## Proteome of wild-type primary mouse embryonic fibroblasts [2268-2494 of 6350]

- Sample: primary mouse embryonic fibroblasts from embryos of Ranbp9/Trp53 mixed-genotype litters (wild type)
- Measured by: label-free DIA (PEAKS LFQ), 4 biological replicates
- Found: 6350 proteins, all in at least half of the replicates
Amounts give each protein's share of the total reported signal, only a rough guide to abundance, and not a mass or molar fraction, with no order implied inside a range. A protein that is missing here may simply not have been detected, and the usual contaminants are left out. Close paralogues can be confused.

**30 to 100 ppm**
{"gene": "Abcb1b", "name": "ATP-dependent translocase ABCB1"}
{"gene": "Abi1", "name": "Abl interactor 1"}
{"gene": "Acacb", "name": "Acetyl-CoA carboxylase 2"}
{"gene": "Acad8", "name": "Isobutyryl-CoA dehydrogenase, mitochondrial"}
{"gene": "Acot13", "name": "Acyl-coenzyme A thioesterase 13"}
{"gene": "Acsf2", "name": "Medium-chain acyl-CoA ligase ACSF2, mitochondrial"}
{"gene": "Adam9", "name": "Disintegrin and metalloproteinase domain-containing protein 9"}
{"gene": "Adh7", "name": "All-trans-retinol dehydrogenase [NAD(+)] ADH7"}
{"gene": "Afdn", "name": "Afadin"}
{"gene": "Agk", "name": "Acylglycerol kinase, mitochondrial"}
{"gene": "Akr1b8", "name": "Aldose reductase-related protein 2"}
{"gene": "Akr1e2", "name": "1,5-anhydro-D-fructose reductase"}
{"gene": "Aldh1a2", "name": "Retinal dehydrogenase 2"}
{"gene": "Aldh3a2", "name": "Aldehyde dehydrogenase family 3 member A2"}
{"gene": "Ankrd17", "name": "Ankyrin repeat domain-containing protein 17"}
{"gene": "Ano6", "name": "Anoctamin-6"}
{"gene": "Anp32c", "name": "Putative acidic leucine-rich nuclear phosphoprotein 32 family member C"}
{"gene": "Ap3s1", "name": "AP-3 complex subunit sigma-1"}
{"gene": "Arhgap17", "name": "Rho GTPase-activating protein 17"}
{"gene": "Armc6", "name": "Armadillo repeat-containing protein 6"}
{"gene": "Atp6v1c1", "name": "V-type proton ATPase subunit C 1"}
{"gene": "B4galt1", "name": "Beta-1,4-galactosyltransferase 1"}
{"gene": "Bcl2l13", "name": "Bcl-2-like protein 13"}
{"gene": "Brcc3", "name": "Lys-63-specific deubiquitinase BRCC36"}
{"gene": "Cand2", "name": "Cullin-associated NEDD8-dissociated protein 2"}
{"gene": "Cask", "name": "Peripheral plasma membrane protein CASK"}
{"gene": "Casp3", "name": "Caspase-3"}
{"gene": "Cc2d1a", "name": "Coiled-coil and C2 domain-containing protein 1A"}
{"gene": "Ccdc22", "name": "Coiled-coil domain-containing protein 22"}
{"gene": "Ccdc6", "name": "Coiled-coil domain-containing protein 6"}
{"gene": "Cd47", "name": "Leukocyte surface antigen CD47"}
{"gene": "Cdc42bpb", "name": "Serine/threonine-protein kinase MRCK beta"}
{"gene": "Cdk11b", "name": "Cyclin-dependent kinase 11B"}
{"gene": "Cdkn2aip", "name": "CDKN2A-interacting protein"}
{"gene": "Cfdp1", "name": "Craniofacial development protein 1"}
{"gene": "Cisd1", "name": "CDGSH iron-sulfur domain-containing protein 1"}
{"gene": "Clasp1", "name": "CLIP-associating protein 1"}
{"gene": "Clasp2", "name": "CLIP-associating protein 2"}
{"gene": "Clptm1l", "name": "Lipid scramblase CLPTM1L"}
{"gene": "Cnot1", "name": "CCR4-NOT transcription complex subunit 1"}
{"gene": "Commd2", "name": "COMM domain-containing protein 2"}
{"gene": "Cpsf1", "name": "Cleavage and polyadenylation specificity factor subunit 1"}
{"gene": "Cpsf2", "name": "Cleavage and polyadenylation specificity factor subunit 2"}
{"gene": "Cpsf7", "name": "Cleavage and polyadenylation specificity factor subunit 7"}
{"gene": "Cpt1a", "name": "Carnitine O-palmitoyltransferase 1, liver isoform"}
{"gene": "Cybc1", "name": "Cytochrome b-245 chaperone 1"}
{"gene": "Dbt", "name": "Lipoamide acyltransferase component of branched-chain alpha-keto acid dehydrogenase complex, mitochondrial"}
{"gene": "Dcaf8", "name": "DDB1- and CUL4-associated factor 8"}
{"gene": "Ddah2", "name": "Putative hydrolase DDAH2"}
{"gene": "Dnajc2", "name": "DnaJ homolog subfamily C member 2"}
{"gene": "Dnajc9", "name": "DnaJ homolog subfamily C member 9"}
{"gene": "Dr1", "name": "Protein Dr1"}
{"gene": "Efemp2", "name": "EGF-containing fibulin-like extracellular matrix protein 2"}
{"gene": "Ei24", "name": "Etoposide-induced protein 2.4"}
{"gene": "Elp3", "name": "Elongator complex protein 3"}
{"gene": "Emg1", "name": "Ribosomal RNA small subunit methyltransferase NEP1"}
{"gene": "Emilin1", "name": "EMILIN-1"}
{"gene": "Erc1", "name": "ELKS/Rab6-interacting/CAST family member 1"}
{"gene": "Erlec1", "name": "Endoplasmic reticulum lectin 1"}
{"gene": "Exoc4", "name": "Exocyst complex component 4"}
{"gene": "Exosc10", "name": "Exosome complex component 10"}
{"gene": "Exosc7", "name": "Exosome complex exonuclease RRP42"}
{"gene": "Fip1l1", "name": "Pre-mRNA 3'-end-processing factor FIP1"}
{"gene": "Fmnl3", "name": "Formin-like protein 3"}
{"gene": "Foxk1", "name": "Forkhead box protein K1"}
{"gene": "Foxp1", "name": "Forkhead box protein P1"}
{"gene": "Gabarapl2", "name": "Gamma-aminobutyric acid receptor-associated protein-like 2"}
{"gene": "Gak", "name": "Cyclin-G-associated kinase"}
{"gene": "Galnt17", "name": "Polypeptide N-acetylgalactosaminyltransferase 17"}
{"gene": "Gapvd1", "name": "GTPase-activating protein and VPS9 domain-containing protein 1"}
{"gene": "Gatad2b", "name": "Transcriptional repressor p66-beta"}
{"gene": "Gcc2", "name": "GRIP and coiled-coil domain-containing protein 2"}
{"gene": "Gemin5", "name": "Gem-associated protein 5"}
{"gene": "Get1", "name": "Guided entry of tail-anchored proteins factor 1"}
{"gene": "Gfus", "name": "GDP-L-fucose synthase"}
{"gene": "Ggcx", "name": "Vitamin K-dependent gamma-carboxylase"}
{"gene": "Glyr1", "name": "Cytokine-like nuclear factor N-PAC"}
{"gene": "Gmds", "name": "GDP-mannose 4,6 dehydratase"}
{"gene": "Gmpr2", "name": "GMP reductase 2"}
{"gene": "Golga5", "name": "Golgin subfamily A member 5"}
{"gene": "Golph3", "name": "Golgi phosphoprotein 3"}
{"gene": "Gosr2", "name": "Golgi SNAP receptor complex member 2"}
{"gene": "Gpc6", "name": "Glypican-6"}
{"gene": "Gpr107", "name": "Protein GPR107"}
{"gene": "Gsk3b", "name": "Glycogen synthase kinase-3 beta"}
{"gene": "Gtf2f1", "name": "General transcription factor IIF subunit 1"}
{"gene": "Gulp1", "name": "PTB domain-containing engulfment adapter protein 1"}
{"gene": "Hdac1", "name": "Histone deacetylase 1"}
{"gene": "Hdac3", "name": "Histone deacetylase 3"}
{"gene": "Hspa4l", "name": "Heat shock 70 kDa protein 4L"}
{"gene": "Imp3", "name": "U3 small nucleolar ribonucleoprotein protein IMP3"}
{"gene": "Isoc1", "name": "Isochorismatase domain-containing protein 1"}
{"gene": "Kdm1a", "name": "Lysine-specific histone demethylase 1A"}
{"gene": "Klc1", "name": "Kinesin light chain 1"}
{"gene": "Lama5", "name": "Laminin subunit alpha-5"}
{"gene": "Larp7", "name": "La-related protein 7"}
{"gene": "Lin7a", "name": "Protein lin-7 homolog A"}
{"gene": "Loxl3", "name": "Lysyl oxidase homolog 3"}
{"gene": "Map2k3", "name": "Dual specificity mitogen-activated protein kinase kinase 3"}
{"gene": "Mcfd2", "name": "Multiple coagulation factor deficiency protein 2 homolog"}
{"gene": "Mcm8", "name": "DNA helicase MCM8"}
{"gene": "Mgst1", "name": "Microsomal glutathione S-transferase 1"}
{"gene": "Mmut", "name": "Methylmalonyl-CoA mutase, mitochondrial"}
{"gene": "Mrpl23", "name": "Large ribosomal subunit protein uL23m"}
{"gene": "Mrpl38", "name": "Large ribosomal subunit protein mL38"}
{"gene": "Mrps7", "name": "Small ribosomal subunit protein uS7m"}
{"gene": "Msh6", "name": "DNA mismatch repair protein Msh6"}
{"gene": "Mtpn", "name": "Myotrophin"}
{"gene": "Mylk", "name": "Myosin light chain kinase, smooth muscle"}
{"gene": "Napg", "name": "Gamma-soluble NSF attachment protein"}
{"gene": "Ndufa12", "name": "NADH dehydrogenase [ubiquinone] 1 alpha subcomplex subunit 12"}
{"gene": "Ndufab1", "name": "Acyl carrier protein, mitochondrial"}
{"gene": "Ndufb8", "name": "NADH dehydrogenase [ubiquinone] 1 beta subcomplex subunit 8, mitochondrial"}
{"gene": "Nek7", "name": "Serine/threonine-protein kinase Nek7"}
{"gene": "Nherf1", "name": "Na(+)/H(+) exchange regulatory cofactor NHE-RF1"}
{"gene": "Nif3l1", "name": "NIF3-like protein 1"}
{"gene": "Nmd3", "name": "60S ribosomal export protein NMD3"}
{"gene": "Nob1", "name": "RNA-binding protein NOB1"}
{"gene": "Nol9", "name": "Polynucleotide 5'-hydroxyl-kinase NOL9"}
{"gene": "Nrbp1", "name": "Nuclear receptor-binding protein"}
{"gene": "Nrp2", "name": "Neuropilin-2"}
{"gene": "Nsa2", "name": "Ribosome biogenesis protein NSA2 homolog"}
{"gene": "Nudcd1", "name": "NudC domain-containing protein 1"}
{"gene": "Numbl", "name": "Numb-like protein"}
{"gene": "Nup188", "name": "Nucleoporin NUP188"}
{"gene": "Nup37", "name": "Nucleoporin Nup37"}
{"gene": "Nup54", "name": "Nuclear pore complex protein Nup54"}
{"gene": "Nvl", "name": "Nuclear valosin-containing protein-like"}
{"gene": "Opa1", "name": "Dynamin-like GTPase OPA1, mitochondrial"}
{"gene": "Osbp", "name": "Oxysterol-binding protein 1"}
{"gene": "Osgep", "name": "tRNA N6-adenosine threonylcarbamoyltransferase"}
{"gene": "P10404", "name": "MLV-related proviral Env polyprotein"}
{"gene": "Palm", "name": "Paralemmin-1"}
{"gene": "Pc", "name": "Pyruvate carboxylase, mitochondrial"}
{"gene": "Pds5b", "name": "Sister chromatid cohesion protein PDS5 homolog B"}
{"gene": "Pef1", "name": "Peflin"}
{"gene": "Pfn2", "name": "Profilin-2"}
{"gene": "Pgm3", "name": "Phosphoacetylglucosamine mutase"}
{"gene": "Phf3", "name": "PHD finger protein 3"}
{"gene": "Phlda3", "name": "Pleckstrin homology-like domain family A member 3"}
{"gene": "Pigk", "name": "GPI-anchor transamidase"}
{"gene": "Pigt", "name": "GPI-anchor transamidase component PIGT"}
{"gene": "Pitpnb", "name": "Phosphatidylinositol transfer protein beta isoform"}
{"gene": "Plekho2", "name": "Pleckstrin homology domain-containing family O member 2"}
{"gene": "Plgrkt", "name": "Plasminogen receptor (KT)"}
{"gene": "Plin3", "name": "Perilipin-3"}
{"gene": "Plxdc2", "name": "Plexin domain-containing protein 2"}
{"gene": "Pofut1", "name": "GDP-fucose protein O-fucosyltransferase 1"}
{"gene": "Polr2e", "name": "DNA-directed RNA polymerases I, II, and III subunit RPABC1"}
{"gene": "Ppa2", "name": "Inorganic pyrophosphatase 2, mitochondrial"}
{"gene": "Ppan", "name": "Suppressor of SWI4 1 homolog"}
{"gene": "Ppme1", "name": "Protein phosphatase methylesterase 1"}
{"gene": "Ppp4r1", "name": "Serine/threonine-protein phosphatase 4 regulatory subunit 1"}
{"gene": "Ppt1", "name": "Palmitoyl-protein thioesterase 1"}
{"gene": "Prcp", "name": "Lysosomal Pro-X carboxypeptidase"}
{"gene": "Prkaa1", "name": "5'-AMP-activated protein kinase catalytic subunit alpha-1"}
{"gene": "Prpf38a", "name": "Pre-mRNA-splicing factor 38A"}
{"gene": "Prpf4", "name": "U4/U6 small nuclear ribonucleoprotein Prp4"}
{"gene": "Prune2", "name": "Protein prune homolog 2"}
{"gene": "Pura", "name": "Transcriptional activator protein Pur-alpha"}
{"gene": "Pycr1", "name": "Pyrroline-5-carboxylate reductase 1, mitochondrial"}
{"gene": "Qdpr", "name": "Dihydropteridine reductase"}
{"gene": "Rab3gap2", "name": "Rab3 GTPase-activating protein non-catalytic subunit"}
{"gene": "Rab4b", "name": "Ras-related protein Rab-4B"}
{"gene": "Rab9a", "name": "Ras-related protein Rab-9A"}
{"gene": "Rala", "name": "Ras-related protein Ral-A"}
{"gene": "Rap1gds1", "name": "Rap1 GTPase-GDP dissociation stimulator 1"}
{"gene": "Rasa1", "name": "Ras GTPase-activating protein 1"}
{"gene": "Rbfox3", "name": "RNA binding protein fox-1 homolog 3"}
{"gene": "Rfc4", "name": "Replication factor C subunit 4"}
{"gene": "Rfc5", "name": "Replication factor C subunit 5"}
{"gene": "Rnf2", "name": "E3 ubiquitin-protein ligase RING2"}
{"gene": "Rnf213", "name": "E3 ubiquitin-protein ligase RNF213"}
{"gene": "Rragd", "name": "Ras-related GTP-binding protein D"}
{"gene": "RtcA", "name": "RNA 3'-terminal phosphate cyclase"}
{"gene": "Sco2", "name": "Protein SCO2 homolog, mitochondrial"}
{"gene": "Selenon", "name": "Selenoprotein N"}
{"gene": "Slc12a2", "name": "Solute carrier family 12 member 2"}
{"gene": "Slc12a7", "name": "Solute carrier family 12 member 7"}
{"gene": "Slk", "name": "STE20-like serine/threonine-protein kinase"}
{"gene": "Slmap", "name": "Sarcolemmal membrane-associated protein"}
{"gene": "Snrpc", "name": "U1 small nuclear ribonucleoprotein C"}
{"gene": "Sntb2", "name": "Beta-2-syntrophin"}
{"gene": "Snx27", "name": "Sorting nexin-27"}
{"gene": "Snx5", "name": "Sorting nexin-5"}
{"gene": "Snx6", "name": "Sorting nexin-6"}
{"gene": "Snx7", "name": "Sorting nexin-7"}
{"gene": "Spag9", "name": "C-Jun-amino-terminal kinase-interacting protein 4"}
{"gene": "Src", "name": "Proto-oncogene tyrosine-protein kinase Src"}
{"gene": "Stam", "name": "Signal transducing adapter molecule 1"}
{"gene": "Stat6", "name": "Signal transducer and transcription activator 6"}
{"gene": "Stk39", "name": "STE20/SPS1-related proline-alanine-rich protein kinase"}
{"gene": "Stx4", "name": "Syntaxin-4"}
{"gene": "Stxbp1", "name": "Syntaxin-binding protein 1"}
{"gene": "Sumf2", "name": "Inactive C-alpha-formylglycine-generating enzyme 2"}
{"gene": "Supt6h", "name": "Transcription elongation factor SPT6"}
{"gene": "Syap1", "name": "Synapse-associated protein 1"}
{"gene": "Synj2bp", "name": "Synaptojanin-2-binding protein"}
{"gene": "Tbc1d15", "name": "TBC1 domain family member 15"}
{"gene": "Tex10", "name": "Testis-expressed protein 10"}
{"gene": "Tex264", "name": "Testis-expressed protein 264 homolog"}
{"gene": "Tfip11", "name": "Tuftelin-interacting protein 11"}
{"gene": "Thoc2l", "name": "THO complex subunit 2"}
{"gene": "Thoc7", "name": "THO complex subunit 7 homolog"}
{"gene": "Tmem115", "name": "Transmembrane protein 115"}
{"gene": "Tmem263", "name": "Transmembrane protein 263"}
{"gene": "Tmem65", "name": "Transmembrane protein 65"}
{"gene": "Tmlhe", "name": "Trimethyllysine dioxygenase, mitochondrial"}
{"gene": "Tmod2", "name": "Tropomodulin-2"}
{"gene": "Trim56", "name": "E3 ubiquitin-protein ligase TRIM56"}
{"gene": "Triml1", "name": "Probable E3 ubiquitin-protein ligase TRIML1"}
{"gene": "Ttc39b", "name": "Tetratricopeptide repeat protein 39B"}
{"gene": "Ttf2", "name": "Transcription termination factor 2"}
{"gene": "Ubac2", "name": "Ubiquitin-associated domain-containing protein 2"}
{"gene": "Utp15", "name": "U3 small nucleolar RNA-associated protein 15 homolog"}
{"gene": "Utp18", "name": "U3 small nucleolar RNA-associated protein 18 homolog"}
{"gene": "Vasn", "name": "Vasorin"}
{"gene": "Vps18", "name": "Vacuolar protein sorting-associated protein 18 homolog"}
{"gene": "Washc4", "name": "WASH complex subunit 4"}
{"gene": "Wdr5", "name": "WD repeat-containing protein 5"}
{"gene": "Wnk1", "name": "Serine/threonine-protein kinase WNK1"}
{"gene": "Yars2", "name": "Tyrosine--tRNA ligase, mitochondrial"}
{"gene": "Ythdf3", "name": "YTH domain-containing family protein 3"}
{"gene": "Zfpl1", "name": "Zinc finger protein-like 1"}
{"gene": "Zmiz1", "name": "Zinc finger MIZ domain-containing protein 1"}
{"gene": "Znf326", "name": "DBIRD complex subunit ZNF326"}
{"gene": "Znf638", "name": "Zinc finger protein 638"}